## Homo sapiens NKTR (NK-tumor recognition protein) (entries 1 to 164 of 328)

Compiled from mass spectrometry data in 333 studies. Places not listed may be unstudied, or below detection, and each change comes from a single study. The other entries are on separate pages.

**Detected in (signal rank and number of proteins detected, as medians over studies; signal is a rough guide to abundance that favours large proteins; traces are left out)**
- NBL-S cells	no. 670 of 3900 (1 study)
- A673 cells	no. 900 of 6300 (1 study)
- NLF cells	no. 780 of 3600 (1 study)
- liver metastasis	no. 1200 of 7000 (1 study)
- LP-1 cells	no. 1500 of 8100 (1 study)
- BT-20 cells	no. 1500 of 8100 (1 study)
- OPM-2 cells	no. 1500 of 8100 (1 study)
- JJN-3 cells	no. 1700 of 8400 (1 study)
- RC-K8 cells	no. 2000 of 7800 (1 study)
- testis	no. 1800 of 5700 (1 study)
- NCI-H929 cells	no. 2300 of 8500 (1 study)
- Kasumi-1 cells	no. 1600 of 4200 (1 study)
- fibroblasts	no. 2100 of 6800 (5 studies, 1600 to 4000)
- K029A cells	no. 2100 of 6600 (1 study)
- U1 cells (Homo sapiens with Human immunodeficiency virus 1)	no. 2100 of 6400 (1 study)
- MM.1S cells	no. 2300 of 7000 (3 studies, 1800 to 3700)
- Flp-In T-REx 293 cells	no. 2600 of 8300 (1 study)
- OCI-Ly1 cells	no. 2500 of 7900 (1 study)
- HFFF-TERT fibroblasts (Homo sapiens with Human betaherpesvirus 5)	no. 2500 of 7800 (1 study)
- KBM-7 cells	no. 2500 of 7500 (1 study)
- HLE-B3 cells	no. 2000 of 4600 (1 study)
- skeletal muscle	no. 2000 of 4900 (2 studies, 1600 to 2400)
- bone marrow plasma cells	no. 2200 of 5900 (1 study)
- CHME3 cells	no. 1800 of 3800 (1 study)
- KYSE-270 cells	no. 2700 of 8300 (1 study)
- PANC-1 cells	no. 2700 of 8400 (3 studies, 2200 to 3300)
- D283 Med cells	no. 3000 of 9600 (1 study)
- tumor pericytes	no. 2300 of 5600 (1 study)
- fibroblasts (Homo sapiens with Human betaherpesvirus 5)	no. 2600 of 6900 (1 study)
- SW480 cells	no. 2800 of 7500 (2 studies, 2600 to 2900)
- LM2 cells	no. 2700 of 7400 (1 study)
- N/TERT-1 keratinocytes	no. 2700 of 6900 (1 study)
- kidney organoids	no. 2100 of 4200 (1 study)
- NALM-6 cells	no. 2900 of 8100 (1 study)
- heart left ventricle	no. 1700 of 2500 (1 study)
- iPSC-derived neural cells	no. 3000 of 8300 (1 study)
- 22Rv1 cells	no. 2800 of 7300 (1 study)
- HT-1080 cells	no. 3000 of 8500 (2 studies, 2800 to 3300)
- imBMEP-A cells	no. 2000 of 3500 (1 study)
- SK-BR-3 cells	no. 2500 of 5700 (2 studies, 1500 to 3500)
- 293T cells	no. 2900 of 7600 (1 study)
- 293T cells (Homo sapiens with Severe acute respiratory syndrome coronavirus 2)	no. 2900 of 7600 (1 study)
- Huh7 xenograft tumor (Homo sapiens with Mus musculus)	no. 2200 of 4400 (1 study)
- mesenchymal stem cells	no. 2800 of 6900 (2 studies, 1600 to 4000)
- ovarian tumor	no. 3200 of 8900 (1 study)
- 1BR3-hTERT cells	no. 2900 of 7400 (1 study)
- TIG-3 cells	no. 2800 of 6700 (1 study)
- mobilized peripheral blood CD34+ cells	no. 3200 of 8300 (1 study)
- OCI cells	no. 1800 of 2600 (1 study)
- VL-17A cells	no. 2700 of 6100 (1 study)
- cancer cell lines	no. 3000 of 7300 (1 study)
- TEX cells	no. 2900 of 6800 (1 study)
- Hs 578T cells	no. 2700 of 5600 (2 studies)
- kidney tubular epithelial cells	no. 3400 of 9200 (1 study)
- HT-29 cells	no. 3400 of 9100 (3 studies, 2800 to 6200)
- U-937 cells	no. 2800 of 6100 (4 studies, 1900 to 4000)
- A375 cells	no. 3200 of 8000 (5 studies, 1400 to 4200)
- LS174T cells	no. 2800 of 6000 (1 study)
- LS180 cells	no. 3800 of 11000 (1 study)
- prostate cancer organoids	no. 3100 of 7100 (1 study)
- Ramos cells	no. 3100 of 6800 (1 study)
- Jurkat cells	no. 3300 of 7600 (6 studies, 1600 to 5200)
- 1321N1 cells	no. 3900 of 11000 (1 study)
- ARPE-19 cells	no. 3400 of 8300 (1 study)
- H9 embryonic stem cells	no. 2500 of 4600 (1 study)
- umbilical vein endothelial cells	no. 2900 of 5900 (3 studies, 1100 to 4600)
- CD34+ hematopoietic stem/progenitor cells	no. 3200 of 7000 (1 study)
- leukemic stem/progenitor cells	no. 3400 of 7800 (1 study)
- RCC4 cells	no. 3000 of 6300 (1 study)
- IMR-90 cells	no. 3300 of 7500 (1 study)
- HFFF-TERT fibroblasts (Homo sapiens with human cytomegalovirus)	no. 3300 of 7300 (1 study)
- proximal tubular epithelial cells	no. 3100 of 6400 (1 study)
- colorectal cancer organoids	no. 3100 of 6200 (1 study)
- embryonic stem cells	no. 3700 of 9000 (3 studies, 2400 to 4700)
- Huh7 cells (Homo sapiens with Severe acute respiratory syndrome coronavirus 2)	no. 3400 of 7600 (1 study)
- SU.86.86 cells	no. 3500 of 7900 (1 study)
- iPSC-derived neuronal cells	no. 3500 of 7600 (1 study)
- HEK293T cells	no. 3400 of 7100 (20 studies, middle half 2000 to 4500)
- MCF7 cells	no. 3400 of 6900 (10 studies, middle half 2800 to 4300)
- PEO1 cells	no. 3200 of 6300 (1 study)
- iPSC-derived cardiomyocytes	no. 4300 of 11000 (1 study)
- Huh7 cells	no. 3600 of 7600 (7 studies, 760 to 4900)
- T-ALL cells	no. 3600 of 7500 (1 study)
- OV231 cells	no. 3600 of 7200 (1 study)
- urothelial cells (Homo sapiens with BK polyomavirus)	no. 3600 of 7500 (1 study)
- THP-1 macrophages (Homo sapiens with Vaccinia virus)	no. 3600 of 7200 (1 study)
- tumor	no. 3300 of 6200 (1 study)
- urothelial cells	no. 3700 of 7500 (1 study)
- embryoid bodies	no. 3600 of 7200 (1 study)
- head and neck squamous cell carcinoma tumor	no. 4100 of 9200 (1 study)
- iPSC-derived retinal pigment epithelium	no. 3700 of 7600 (1 study)
- NCI-H292 cells	no. 3300 of 6000 (1 study)
- OCI-AML3 cells	no. 2800 of 4300 (1 study)
- THP-1 macrophages	no. 3200 of 5500 (3 studies, 640 to 3900)
- SH-SY5Y cells	no. 3700 of 7500 (11 studies, middle half 1300 to 4500)
- DKFZ-BT66 cells	no. 3300 of 5700 (1 study)
- THP-1 cells	no. 3500 of 6300 (4 studies, 2400 to 4200)
- MDA-MB-231 cells	no. 3800 of 7700 (7 studies, 2800 to 6400)
- lymphoma cell lines	no. 4200 of 9100 (1 study)
- BeWo b30 cells	no. 2800 of 4000 (1 study)
- SUM159PT cells	no. 3700 of 6800 (2 studies, 3200 to 4100)
- MV4-11 cells	no. 3700 of 6700 (3 studies, 1700 to 5100)
- MCF7 and T47D cells	no. 3800 of 7400 (1 study)
- HCT116 cells	no. 3800 of 7300 (10 studies, middle half 3000 to 4200)
- CD4+ T cells	no. 4000 of 7700 (2 studies, 3100 to 4800)
- AML cells	no. 3700 of 6600 (1 study)
- renal proximal tubular epithelial cells	no. 3900 of 7500 (1 study)
- MEL202 R625G-DEG cells	no. 4000 of 7900 (1 study)
- SK-MEL-28 cells	no. 4700 of 11000 (1 study)
- LNCaP AI cells	no. 3700 of 6700 (1 study)
- renal proximal tubular epithelial cells (Homo sapiens with BK polyomavirus)	no. 4000 of 7500 (1 study)
- MAST109 cells	no. 4300 of 8700 (1 study)
- induced neurons	no. 3800 of 6700 (2 studies, 3600 to 4000)
- K562 cells	no. 3900 of 7200 (12 studies, middle half 2900 to 4200)
- HMC3 cells	no. 4200 of 8100 (2 studies, 2900 to 5400)
- Huh7 cells (Homo sapiens with MERS coronavirus)	no. 3900 of 6900 (1 study)
- naive T cells	no. 3400 of 5400 (1 study)
- A431 cells	no. 4200 of 8000 (2 studies, 3200 to 5200)
- GP2d cells	no. 3700 of 6200 (1 study)
- fibroblasts (Homo sapiens with Murine respirovirus)	no. 4000 of 7300 (1 study)
- Mast97 cells	no. 4400 of 8700 (1 study)
- foreskin fibroblasts	no. 4000 of 7200 (1 study)
- breast	no. 3600 of 5900 (1 study)
- Flp-In 293 cells	no. 4200 of 7700 (1 study)
- MCF10A cells	no. 4100 of 7300 (4 studies, 3700 to 5900)
- JeKo-1 cells	no. 3600 of 5500 (1 study)
- HEK293 cells	no. 4100 of 7500 (17 studies, middle half 3300 to 5000)
- MDA-MB-468 cells	no. 4500 of 8800 (2 studies, 4100 to 4900)
- A2780 cells	no. 4100 of 7300 (1 study)
- HaCaT cells (Homo sapiens with Human alphaherpesvirus 1)	no. 3700 of 5800 (1 study)
- MD55A3 cells	no. 4300 of 7700 (1 study)
- iPSC-derived macrophages	no. 4700 of 9100 (1 study)
- SK-MEL-147 cells	no. 4400 of 8000 (1 study)
- hTERT RPE-1 cells	no. 4400 of 7800 (2 studies, 3100 to 5600)
- COR-L24 cells	no. 4600 of 8500 (1 study)
- monocyte-derived macrophages	no. 3700 of 5700 (1 study)
- NCI-H1975 cells	no. 4400 of 7900 (1 study)
- T47D cells	no. 3900 of 6200 (2 studies, 3500 to 4400)
- KM12 cells	no. 4100 of 6700 (1 study)
- BJ-5ta cells	no. 4000 of 6400 (1 study)
- LX-2 cells	no. 4300 of 7300 (2 studies, 3800 to 4800)
- SW1990 cells	no. 4200 of 7000 (1 study)
- PC-3 cells	no. 4800 of 9000 (1 study)
- SW620 cells	no. 4300 of 7200 (1 study)
- EA.hy926 cells	no. 4500 of 7900 (2 studies, 4300 to 4700)
- BT-474 cells	no. 4400 of 7700 (2 studies, 3400 to 5500)
- MIA PaCa-2 cells	no. 4200 of 7000 (3 studies, 3500 to 4200)
- LPS141 cells	no. 4600 of 8200 (1 study)
- induced pluripotent stem cells	no. 4500 of 7800 (6 studies, 2500 to 5700)
- A549 cells (Homo sapiens with Influenza A virus)	no. 4700 of 8600 (1 study)
- U2OS cells	no. 4600 of 8000 (5 studies, 1900 to 5800)
- HepG2 cells	no. 4700 of 8200 (9 studies, middle half 3400 to 4800)
- NCI-H1568 cells	no. 4400 of 7200 (1 study)
- SKOV3-IP1 cells	no. 4200 of 6300 (1 study)
- giant cell tumor of bone cells	no. 4400 of 7000 (1 study)
- MM6 cells	no. 4100 of 5900 (1 study)
- NB4 cells	no. 4100 of 6000 (1 study)
- prostate cancer cells	no. 5200 of 9600 (1 study)
- dermal microvascular endothelial cells	no. 4300 of 6500 (1 study)
- TT cells	no. 4800 of 8100 (1 study)
- bone marrow mesenchymal stem cells	no. 4500 of 7100 (1 study)
- A549 cells	no. 4600 of 7500 (4 studies, 2500 to 6400)
- BT-549 cells	no. 4700 of 7500 (1 study)
- osteosarcoma cells	no. 4500 of 7100 (1 study)